# Cpne2 (Copine-2) in Rattus norvegicus

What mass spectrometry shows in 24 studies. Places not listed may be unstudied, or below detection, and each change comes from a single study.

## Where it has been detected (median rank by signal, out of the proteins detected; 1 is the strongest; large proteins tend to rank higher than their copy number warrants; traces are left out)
prostate — #940 of 3900 (1 study)
NR8383 cells — #1300 of 6000 (1 study)
biotube graft — #740 of 1600 (1 study)
cultured neuronal cells — #2600 of 6300 (1 study)
spinal cord — #2800 of 6700 (2 studies, 1800 to 3800)
lung — #3300 of 7600 (2 studies, 2500 to 4200)
medial amygdala — #2600 of 4500 (1 study)
INS-1E cells — #4100 of 10000 (1 study)
R28 cells — #2600 of 4200 (1 study)
hippocampus — #3300 of 5600 (5 studies, 1600 to 4900)
cortical neurons — #3200 of 4700 (1 study)
neurointermediate lobe of pituitary — #4400 of 7400 (2 studies, 4000 to 4700)
bone marrow mesenchymal stromal cells — #4400 of 7300 (1 study)
glomerulus — #4300 of 6200 (1 study)

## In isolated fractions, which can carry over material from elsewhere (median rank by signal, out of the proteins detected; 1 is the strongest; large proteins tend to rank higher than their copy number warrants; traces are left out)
brain, synaptic vesicles — #750 of 3200 (1 study)
INS-1E cells, cytoplasm — #1900 of 6800 (1 study)

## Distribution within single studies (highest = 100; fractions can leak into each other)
fractions of INS-1E cells: cytoplasm 100, whole 34, nucleus 6, membranes 3

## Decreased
membrane-enriched fraction of rat L6 myoblast cell line differentiated into myotubes | 1 day of differentiation vs undifferentiated myoblasts | 1.6-fold (n=3)
membrane-enriched fraction of rat L6 myoblast cell line differentiated into myotubes | 7-day myotubes vs undifferentiated myoblasts | 1.6-fold (n=3)

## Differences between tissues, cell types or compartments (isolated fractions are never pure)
Rattus norvegicus brain | synaptic vesicle fraction vs synaptosome fraction | 2.2-fold higher (n=3)
Rattus norvegicus INS-1E cells | cytoplasm vs total lysate | 2.3-fold higher (n=3)
Rattus norvegicus INS-1E cells | membrane fraction vs total lysate | 12-fold lower (n=3)
Rattus norvegicus INS-1E cells | nucleus vs total lysate | 6.2-fold lower (n=3)
Rattus norvegicus | lung vs kidney | quantified only in lung (n=4)